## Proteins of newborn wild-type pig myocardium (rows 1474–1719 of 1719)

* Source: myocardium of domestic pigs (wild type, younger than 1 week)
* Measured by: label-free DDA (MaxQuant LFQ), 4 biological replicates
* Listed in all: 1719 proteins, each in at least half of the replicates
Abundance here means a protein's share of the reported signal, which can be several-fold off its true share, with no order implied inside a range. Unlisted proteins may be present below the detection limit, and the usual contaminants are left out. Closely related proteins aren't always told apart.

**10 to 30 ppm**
id	protein name
APOE	Apolipoprotein E
DAD1	Dolichyl-diphosphooligosaccharide--protein glycosyltransferase subunit DAD1
NP_001153080.1	
NP_001161113.1	copper transport protein ATOX1
NP_001230226.1	collagen alpha-1(III) chain precursor
NP_001230386.1	N-terminal Xaa-Pro-Lys N-methyltransferase 1
NP_001230552.1	ras-related GTP-binding protein D
NP_001231852.1	armadillo repeat-containing protein 10
PHGDH	D-3-phosphoglycerate dehydrogenase
SPARC	SPARC
XP_001926511.1	syntaxin-7
XP_003122952.1	protein lin-7 homolog C
XP_003124081.1	histidine--tRNA ligase, cytoplasmic isoform X2
XP_003124947.3	phosducin-like protein 3
XP_003126310.2	extended synaptotagmin-1
XP_003131179.2	fructosamine-3-kinase isoform X1
XP_003135523.1	biglycan isoform X2
XP_003135533.2	host cell factor 1
XP_003355245.1	threonine--tRNA ligase, mitochondrial isoform X1
XP_005655306.1	protein dpy-30 homolog isoform X1
XP_005660570.2	serine/threonine-protein phosphatase 2A activator isoform X2
XP_005662080.1	28S ribosomal protein S17, mitochondrial
XP_005669508.1	tetranectin
XP_005671393.1	delta-1-pyrroline-5-carboxylate synthase isoform X2
XP_013834908.1	probable ATP-dependent RNA helicase DDX6 isoform X1
XP_013853164.1	ras-related protein Rap-1b
XP_013854409.1	transmembrane protein 201 isoform X2
XP_013854580.1	histone-binding protein RBBP4
XP_020919475.1	nucleoprotein TPR isoform X1
XP_020925800.1	synaptosomal-associated protein 23 isoform X2
XP_020926783.1	surfeit locus protein 1 isoform X3
XP_020928176.1	TP53-regulated inhibitor of apoptosis 1
XP_020931160.1	leucine-rich repeat flightless-interacting protein 1 isoform X37
XP_020932218.1	carboxymethylenebutenolidase homolog isoform X1
XP_020932592.1	programmed cell death protein 6 isoform X1
XP_020934146.1	myotrophin isoform X1
XP_020938600.1	triokinase/FMN cyclase
XP_020940379.1	fibrillin-2
XP_020945470.1	protein S100-A13 isoform X2
XP_020947526.1	methionine--tRNA ligase, cytoplasmic isoform X2
XP_020948755.1	tubulin--tyrosine ligase-like protein 12
XP_020949569.1	sorting nexin-1
XP_020950058.1	latent-transforming growth factor beta-binding protein 4
XP_020951123.1	E3 ubiquitin-protein ligase UBR4
XP_020951642.1	microtubule-actin cross-linking factor 1
XP_020953682.1	gephyrin isoform X20
XP_020955329.1	serpin A3-8
XP_020955330.1	serpin A3-8
XP_020955752.1	ATP-dependent Clp protease ATP-binding subunit clpX-like, mitochondrial isoform X4
XP_020957749.1	phosphatidylinositol-binding clathrin assembly protein isoform X22

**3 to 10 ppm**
gene or accession	name
ABCF1	ATP-binding cassette sub-family F member 1
ADSS1	Adenylosuccinate synthetase isozyme 1
BAG6	Large proline-rich protein BAG6
FCN2/FCN1	Ficolin-2
GNA11	Guanine nucleotide-binding protein subunit alpha-11
HEBP1	Heme-binding protein 1
NP_001038025.1	serine/threonine-protein phosphatase PP1-gamma catalytic subunit
NP_001072139.1	ubiquitin-conjugating enzyme E2 K
NP_001123277.1	carnitine O-palmitoyltransferase 1, liver isoform
NP_001136140.1	H/ACA ribonucleoprotein complex subunit DKC1
NP_001136317.1	lysocardiolipin acyltransferase 1
NP_001157475.1	coagulation factor IX
NP_001171685.1	E3 ubiquitin-protein ligase TRIM63
NP_001177123.1	V-type proton ATPase subunit G 1
NP_001177150.1	cytochrome c oxidase subunit VIa polypeptide 1
NP_001182307.1	valine--tRNA ligase
NP_001184236.1	cardiomyopathy-associated protein 5
NP_001185852.2	chloride intracellular channel protein 5
NP_001230371.1	syntaxin-12
NP_001230740.1	homer protein homolog 1
NP_001230850.1	sperm-associated antigen 7
NP_001231089.1	dehydrogenase/reductase SDR family member 7
NP_001231145.1	sorting nexin-6
NP_001231183.1	ras-related protein Rab-5C
NP_001231187.1	NADP-dependent malic enzyme, mitochondrial
NP_001231236.1	dynactin subunit 4
NP_001231333.1	serine/threonine-protein phosphatase 6 catalytic subunit
NP_001231382.1	AP-2 complex subunit sigma isoform 2
NP_001231402.1	cation-independent mannose-6-phosphate receptor precursor
NP_001231465.1	thrombospondin-1 precursor
NP_001231482.1	28S ribosomal protein S9, mitochondrial
NP_001231673.1	charged multivesicular body protein 5
NP_001231843.1	synaptobrevin homolog YKT6
NP_001231856.1	28S ribosomal protein S35, mitochondrial
NP_001231869.1	uroporphyrinogen decarboxylase
NP_001239143.1	ADP-ribosylation factor-like protein 8B
NP_001240850.1	mannose-6-phosphate isomerase
NP_001302729.1	toll-interacting protein
NRAS	GTPase NRas
NUDT2	Bis(5'-nucleosyl)-tetraphosphatase [asymmetrical]
PKIA	cAMP-dependent protein kinase inhibitor alpha
PLIN3	Perilipin-3
PSME3	Proteasome activator complex subunit 3
RPIA	Ribose-5-phosphate isomerase
S100A6	Protein S100-A6
UCHL5	Ubiquitin carboxyl-terminal hydrolase isozyme L5
XP_001925742.2	regulation of nuclear pre-mRNA domain-containing protein 1B isoform X2
XP_001926622.4	mitochondrial 10-formyltetrahydrofolate dehydrogenase
XP_001927493.1	vacuolar protein sorting-associated protein 28 homolog
XP_001928957.1	endophilin-B2 isoform X11
XP_001929313.3	cytosolic purine 5-nucleotidase
XP_003121200.1	splicing factor 3B subunit 5
XP_003122536.1	39S ribosomal protein L11, mitochondrial isoform X1
XP_003122684.2	succinate dehydrogenase assembly factor 2, mitochondrial
XP_003123072.2	U6 snRNA-associated Sm-like protein LSm7
XP_003123394.3	methylthioribose-1-phosphate isomerase
XP_003123584.1	coatomer subunit epsilon
XP_003125060.1	SET and MYND domain-containing protein 5
XP_003125894.1	rho-related GTP-binding protein RhoC isoform X2
XP_003125999.3	tetratricopeptide repeat protein 38 isoform X3
XP_003126153.1	peripherin isoform X2
XP_003127167.2	eukaryotic translation initiation factor 3 subunit K isoform X2
XP_003127552.3	ATPase family AAA domain-containing protein 3
XP_003127625.1	procollagen-lysine,2-oxoglutarate 5-dioxygenase 1
XP_003128047.2	protein mago nashi homolog
XP_003130590.1	pyrroline-5-carboxylate reductase 2 isoform X1
XP_003131254.1	28S ribosomal protein S7, mitochondrial
XP_003131380.1	116 kDa U5 small nuclear ribonucleoprotein component
XP_003131870.1	replication protein A 70 kDa DNA-binding subunit
XP_003132130.2	COX assembly mitochondrial protein homolog isoform X1
XP_003132451.1	histone H1x
XP_003134746.1	V-type proton ATPase subunit F
XP_003353219.1	sorting nexin-9 isoform X2
XP_003354522.1	procollagen C-endopeptidase enhancer 1
XP_003354803.2	39S ribosomal protein L19, mitochondrial
XP_003355641.2	lysophospholipid acyltransferase 5
XP_003357187.1	protein kinase C delta-binding protein
XP_003358689.3	myeloid leukemia factor 1
XP_003358743.1	DCN1-like protein 1 isoform X1
XP_003480683.2	endothelial differentiation-related factor 1
XP_003481337.1	isoamyl acetate-hydrolyzing esterase 1 homolog isoform X1
XP_003481553.2	lipoamide acyltransferase component of branched-chain alpha-keto acid dehydrogenase complex, mitochondrial isoform X2
XP_003482336.1	iron-sulfur cluster assembly 2 homolog, mitochondrial
XP_005652655.1	COP9 signalosome complex subunit 7a
XP_005655405.1	protein LYRIC isoform X2
XP_005655767.1	fructose-2,6-bisphosphatase TIGAR isoform X2
XP_005655941.1	platelet-activating factor acetylhydrolase IB subunit gamma isoform X2
XP_005657914.1	armadillo repeat-containing X-linked protein 3
XP_005659580.1	tropomyosin alpha-1 chain isoform X11
XP_005661041.1	apoptosis inhibitor 5 isoform X2
XP_005662254.1	serine/arginine repetitive matrix protein 2 isoform X3
XP_005662949.1	eukaryotic translation initiation factor 3 subunit H isoform X2
XP_005663081.2	transmembrane protein 70, mitochondrial isoform X2
XP_005665104.1	microfibrillar-associated protein 2 isoform X2
XP_005665276.1	trafficking protein particle complex subunit 3
XP_005666796.1	afamin isoform X3
XP_005668259.3	enoyl-CoA hydratase domain-containing protein 3, mitochondrial
XP_005670365.1	39S ribosomal protein L39, mitochondrial isoform X2
XP_013834662.1	transmembrane protein 126A isoform X1
XP_013838238.2	tRNA (cytosine(34)-C(5))-methyltransferase isoform X4
XP_013839756.1	afadin isoform X15
XP_013841971.1	N-alpha-acetyltransferase 10 isoform X2
XP_013842153.1	sorting nexin-2 isoform X2
XP_013842828.1	evolutionarily conserved signaling intermediate in Toll pathway, mitochondrial isoform X2
XP_013850661.1	transcriptional activator protein Pur-alpha
XP_013851127.1	heme oxygenase 2 isoform X2
XP_013851496.2	dysferlin
XP_013853074.1	partner of Y14 and mago isoform X2
XP_020918233.1	lysosomal Pro-X carboxypeptidase
XP_020918365.1	transcriptional coactivator YAP1
XP_020920069.1	protein enabled homolog isoform X20
XP_020921130.1	mitochondrial intermediate peptidase
XP_020921390.1	BTB/POZ domain-containing protein KCTD12
XP_020921680.1	clathrin light chain A isoform X4
XP_020921697.1	adapter molecule crk isoform X1
XP_020921824.1	60S ribosomal protein L26 isoform X1
XP_020921945.1	centromere protein V isoform X1
XP_020922060.1	L-xylulose reductase
XP_020922088.1	ethanolamine-phosphate cytidylyltransferase isoform X2
XP_020922850.1	luc7-like protein 3 isoform X6
XP_020923238.1	alpha-2-antiplasmin
XP_020923665.1	TOM1-like protein 2 isoform X2
XP_020923679.1	ATP synthase mitochondrial F1 complex assembly factor 2 isoform X2
XP_020923708.1	dehydrogenase/reductase SDR family member 7B isoform X2
XP_020924154.1	DNA-directed RNA polymerases I, II, and III subunit RPABC3 isoform X2
XP_020924729.1	peroxisomal acyl-coenzyme A oxidase 2 isoform X2
XP_020924932.1	CCA tRNA nucleotidyltransferase 1, mitochondrial
XP_020925016.1	cullin-associated NEDD8-dissociated protein 2 isoform X1
XP_020925259.1	eukaryotic translation initiation factor 2A isoform X1
XP_020925363.1	GMP synthase
XP_020925505.1	28S ribosomal protein S6, mitochondrial
XP_020925770.1	disks large homolog 1 isoform X13
XP_020926492.1	coxsackievirus and adenovirus receptor isoform X2
XP_020926707.1	splicing factor U2AF 35 kDa subunit isoform X1
XP_020928244.1	protein transport protein Sec24C isoform X2
XP_020928628.1	CAP-Gly domain-containing linker protein 1 isoform X7
XP_020929123.1	SEC23-interacting protein
XP_020929496.1	acyl-CoA dehydrogenase family member 10 isoform X5
XP_020929784.1	ubiquitin fusion degradation protein 1 homolog isoform X1
XP_020931393.1	calcium-binding protein 39
XP_020931531.1	arf-GAP domain and FG repeat-containing protein 1 isoform X12
XP_020931601.1	UDP-glucose:glycoprotein glucosyltransferase 1 isoform X2
XP_020932141.1	ubiquitin-protein ligase E3A isoform X3
XP_020932388.1	28S ribosomal protein S27, mitochondrial isoform X2
XP_020932535.1	cAMP-specific 3,5-cyclic phosphodiesterase 4D isoform X5
XP_020932606.1	39S ribosomal protein S30, mitochondrial isoform X1
XP_020933039.1	heat shock 70 kDa protein 12B isoform X2
XP_020934607.1	39S ribosomal protein L49, mitochondrial isoform X1
XP_020934689.1	extended synaptotagmin-2 isoform X3
XP_020934935.1	dnaJ homolog subfamily B member 6 isoform X8
XP_020935003.1	lanC-like protein 2 isoform X3
XP_020935324.1	heterogeneous nuclear ribonucleoprotein H2
XP_020936461.1	methyl-CpG-binding protein 2
XP_020937309.1	cysteine-rich protein 1
XP_020938240.1	AP-2 complex subunit alpha-2 isoform X2
XP_020938815.1	tumor protein p53-inducible protein 11 isoform X2
XP_020938978.1	eukaryotic translation initiation factor 4 gamma 2, partial
XP_020939247.1	epidermal growth factor receptor substrate 15-like 1 isoform X4
XP_020939706.1	myeloid-derived growth factor
XP_020939928.1	very low-density lipoprotein receptor isoform X6
XP_020940895.1	cytoskeleton-associated protein 5 isoform X4
XP_020942451.1	60S ribosomal protein L3-like isoform X3
XP_020942757.1	U5 small nuclear ribonucleoprotein 200 kDa helicase isoform X1
XP_020942856.1	39S ribosomal protein L30, mitochondrial
XP_020944149.1	syntenin-1 isoform X1
XP_020944223.1	39S ribosomal protein L15, mitochondrial isoform X1
XP_020944734.1	phosphatidylserine synthase 1 isoform X3
XP_020945375.1	28S ribosomal protein S29, mitochondrial isoform X6
XP_020945699.1	methylosome protein 50 isoform X2
XP_020945718.1	glutathione S-transferase Mu 1-like isoform X2
XP_020946564.1	cleavage and polyadenylation specificity factor subunit 6 isoform X4
XP_020946757.1	sulfite oxidase, mitochondrial isoform X2
XP_020947137.1	SUN domain-containing protein 2 isoform X1
XP_020947805.1	liprin-beta-1 isoform X9
XP_020948917.1	guanine nucleotide-binding protein G(I)/G(S)/G(O) subunit gamma-12 isoform X1
XP_020949519.1	26S proteasome non-ATPase regulatory subunit 7
XP_020949533.1	beta-2-syntrophin
XP_020950284.1	myocardial zonula adherens protein isoform X1
XP_020950364.1	17-beta-hydroxysteroid dehydrogenase 14
XP_020950692.1	serine/threonine-protein kinase SBK2 isoform X8
XP_020950712.1	epsin-1 isoform X3
XP_020952251.1	39S ribosomal protein L37, mitochondrial
XP_020952315.1	transcription factor BTF3 homolog 4 isoform X1
XP_020953635.1	39S ribosomal protein L2, mitochondrial isoform X1
XP_020955214.1	SNW domain-containing protein 1
XP_020955548.1	striatin-3 isoform X5
XP_020956015.1	transmembrane protein 33 isoform X1
XP_020956054.1	ecto-ADP-ribosyltransferase 3 isoform X2
XP_020957193.1	U6 snRNA-associated Sm-like protein LSm6 isoform X2

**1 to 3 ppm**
id	description
GON7	EKC/KEOPS complex subunit GON7
NP_001230773.1	oxygen-dependent coproporphyrinogen-III oxidase, mitochondrial
NP_001231880.1	leucine-rich repeat-containing protein 59
XP_001927288.1	developmentally-regulated GTP-binding protein 1
XP_020922637.1	vacuolar protein-sorting-associated protein 25
XP_020925965.1	follistatin-related protein 1 isoform X1
XP_020939114.1	SURP and G-patch domain-containing protein 2 isoform X3